TG 51:2

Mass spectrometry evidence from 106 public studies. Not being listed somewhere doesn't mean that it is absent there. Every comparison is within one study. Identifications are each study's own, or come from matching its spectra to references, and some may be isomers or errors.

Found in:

* blood plasma (Homo sapiens); 19 studies
* blood serum (Homo sapiens); 8 studies
* liver (Mus musculus); 8 studies
* blood plasma (Mus musculus); 6 studies
* feces (Homo sapiens); 4 studies
* blood plasma (Rattus norvegicus); 4 studies
* subcutaneous adipose tissue (Homo sapiens); 3 studies
* cecal contents (Mus musculus); 3 studies
* sciatic nerve (Mus musculus); 3 studies
* visceral adipose tissue (Homo sapiens); 2 studies
* Huh-7 Lok cells (Homo sapiens); 2 studies
* liver (Homo sapiens); 2 studies
* heart (Mus musculus); 2 studies
* skeletal muscle (Mus musculus); 2 studies
* cerebral cortex (Mus musculus); 2 studies
* lung airways (Mus musculus); 2 studies
* liver (Rattus norvegicus); 2 studies
* feces (microbial community with Homo sapiens); 2 studies
* eggs (Aedes albopictus); 1 study
* bulb (Allium sativum); 1 study
* blood plasma (Bos taurus); 1 study
* uterine flush (Bos taurus); 1 study
* follicular fluid (Bos taurus); 1 study
* duodenum (Canis lupus familiaris); 1 study
* ileum (Canis lupus familiaris); 1 study
* blood plasma (Canis lupus familiaris); 1 study
* head (Drosophila melanogaster); 1 study
* fruit (Fragaria x ananassa); 1 study
* MDA-MB-468 cells (Homo sapiens); 1 study
* adipocytes (Homo sapiens); 1 study
* urine (Homo sapiens); 1 study
* dried blood spots (Homo sapiens); 1 study
* Huh7 cells (Homo sapiens); 1 study
* GSC 8-11 cells (Homo sapiens); 1 study
* pancreatic cyst fluid (Homo sapiens); 1 study
* skeletal muscle (Homo sapiens); 1 study
* muscle (Homo sapiens); 1 study
* cerebrospinal fluid (Homo sapiens); 1 study
* K562 cells (Homo sapiens); 1 study
* tongue (Homo sapiens); 1 study
* CD4+ T cells (Homo sapiens); 1 study
* breast milk (Homo sapiens); 1 study
* prostate (Homo sapiens); 1 study
* 22Rv1 cells (Homo sapiens); 1 study
* HCT116 cells (Homo sapiens); 1 study
* intestinal lumen (Homo sapiens); 1 study
* stool (Homo sapiens); 1 study
* thyroid (Homo sapiens); 1 study
* aortic valve (Homo sapiens); 1 study
* frontal cortex (Homo sapiens); 1 study
* Hep3B cells (Homo sapiens); 1 study
* HT-1080 cells (Homo sapiens); 1 study
* leaf (Lactuca sativa); 1 study
* juvenile whole animal (Metacarcinus magister); 1 study
* distal small intestine (Mus musculus); 1 study
* dorsal root ganglion (Mus musculus); 1 study
* macrophages (Mus musculus); 1 study
* epididymal adipose tissue (Mus musculus); 1 study
* cecum (Mus musculus); 1 study
* cecum (Mus musculus with Bacteroides thetaiotaomicron); 1 study
* kidney (Mus musculus); 1 study
* blood serum (Mus musculus); 1 study
* blood serum (Mus musculus with Toxoplasma gondii); 1 study
* heart ventricle (Mus musculus); 1 study
* MC38 tumor (Mus musculus); 1 study
* visceral adipose tissue (Mus musculus); 1 study
* feces (Mus musculus); 1 study
* CD4+ T cells (Mus musculus); 1 study
* portal vein plasma (Mus musculus); 1 study
* leaf (Ocimum basilicum); 1 study
* supraspinatus muscle (Rattus norvegicus); 1 study
* distal colon (Rattus norvegicus); 1 study
* colon (Rattus norvegicus); 1 study
* intestinal neoplasm (Rattus norvegicus); 1 study
* blood serum (Rattus norvegicus); 1 study
* gastrocnemius muscle (Rattus norvegicus); 1 study
* heart (Rattus norvegicus); 1 study
* kidney (Rattus norvegicus); 1 study
* lung (Rattus norvegicus); 1 study
* fruit (Solanum lycopersicum); 1 study

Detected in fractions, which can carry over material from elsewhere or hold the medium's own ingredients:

* culture medium (Homo sapiens); 1 study
* blood plasma, HDL (Homo sapiens); 1 study
* skeletal muscle, mitochondria (Homo sapiens); 1 study
* frontal cortex, extracellular vesicles (Homo sapiens); 1 study
* kidney cortex, mitochondria (Rattus norvegicus); 1 study
* cultured cells, culture medium (Veillonella parvula); 1 study

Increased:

* bicuspid aortic valve tissue from male patients with fibro-calcific aortic valve disease; calcific vs mildly diseased section: 2.6x (n=4)
* plasma of 36-week-old non-obese diabetic (NOD) mice; diabetic (type 1 diabetes) vs non-diabetic: 2.3x (n=30)
* blood plasma of male C57BL/6 mice; diet reversal to 10% fat vs continued high-fat diet, at 24 weeks: 1.8x (n=8)
* blood plasma of male C57BL/6 mice; diet reversal to 10% fat vs continued high-fat diet, both with streptozotocin, at 24 weeks: 1.7x (n=9)
* blood plasma of healthy adult volunteers; enteral nutrition diet vs omnivore diet, day 5: 1.7x (n=9)
* blood plasma of rats fed a high-fat diet; after meal vs before meal, high-fat diet: 2x (n=10)
* blood plasma of adult male FVB/NJ mice; streptozotocin-induced diabetes (16 weeks) vs non-diabetic vehicle: 3.2x (n=6)
* serum from older men; diabetes vs non-diabetic controls: 2.8x (n=5)
* dorsal root ganglia of male C57BL/6 mice; high-fat diet vs control diet, at 16 weeks: 3x (n=10)
* dorsal root ganglia of male C57BL/6 mice; high-fat diet vs control diet, at 24 weeks: 2.3x (n=10)
* dried blood spots from older men; diabetes vs non-diabetic controls: 3.1x (n=5)
* human HCT 116 colon carcinoma cells; outer layer of 3D spheroid vs 2D monolayer: 3x (n=4)
* left ventricle heart tissue of mice; infarct region 3 h after ischemia/reperfusion vs sham control: 8x (n=6)
* left ventricle heart tissue of mice; infarct region 24 h after ischemia/reperfusion vs sham control: 2.2x (n=6)
* left ventricle heart tissue of mice; border region 3 h after ischemia/reperfusion vs sham control: 5.3x (n=6)
* human K562 cells; 1000 nM methotrexate (24 h) vs vehicle: 1.5x (n=10)
* liver of female humanized PPARa mice; PFOA vs vehicle: 2.3x (n=6)
* liver of male humanized PPARa mice; PFOA vs vehicle: 5.3x (n=5)
* liver of adult male C57BL/6 mice; high-fat diet for offspring vs control diet, mothers on control diet: 4.8x (n=5)
* liver of adult male C57BL/6 mice; maternal high-fat diet vs maternal control diet, offspring on control diet: 4x (n=5)
* liver of adult male C57BL/6 mice; high-fat diet for mother and offspring vs control diet for both: 22x (n=4)
* liver of adult male C57BL/6 mice; high-fat diet for mother and offspring vs control diet for both, in macrophage Hif1a knockout: 8.7x (n=5)
* left supraspinatus muscle of rats; 10 days after rotator cuff tear vs before tear: 2.2x (n=5)
* left supraspinatus muscle of rats; 60 days after rotator cuff tear vs before tear: 2.7x (n=5)
* visceral adipose tissue of C57BL/6 mice bearing MC38 tumors; high fat diet vs control diet: 2.1x (n=5)

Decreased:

* blood plasma of rats; resistant starch diet vs control starch diet: 1.8x (n=7)
* blood plasma of male C57BL/6 mice; high-fat diet vs control diet, at 16 weeks: 2.7x (n=10)
* blood plasma of male C57BL/6 mice; high-fat diet vs control diet, at 24 weeks: 2.2x (n=8)
* blood plasma of healthy adult volunteers; vegan diet vs omnivore diet, day 5: 2.6x (n=9)
* blood plasma of 26-week-old male mice; alkylglycerol diet vs standard chow, in dilated cardiomyopathy: 1.6x (n=8)
* dorsal root ganglia of male C57BL/6 mice; diet reversal to 10% fat vs continued high-fat diet, at 24 weeks: 2.2x (n=10)
* dorsal root ganglia of male C57BL/6 mice; diet reversal to 10% fat vs continued high-fat diet, both with streptozotocin, at 24 weeks: 1.6x (n=10)
* heart of adult male F344 rats; 8 weeks of endurance training vs sedentary control: 1.6x (n=5)
* liver of adult male C57BL/6 mice; macrophage Hif1a knockout vs wild type, maternal high-fat diet and control diet for offspring: 3.4x (n=5)
* microdissected lung airways of adult male BALB/c mice; house dust mite sensitization vs saline, filtered air: 1.8x (n=8)
* white adipose tissue of adult male F344 rats; 8 weeks of endurance training vs sedentary control: 1.8x (n=5)